Title: MGAL_10B007667, T-complex protein 1 subunit zeta in Mytilus galloprovincialis

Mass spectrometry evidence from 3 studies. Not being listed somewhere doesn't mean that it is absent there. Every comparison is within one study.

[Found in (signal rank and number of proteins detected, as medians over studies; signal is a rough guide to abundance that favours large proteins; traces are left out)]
oocytes | #120 of 2700 (1 study)
gill | #160 of 3600 (1 study)
hemocytes | #140 of 1100 (1 study)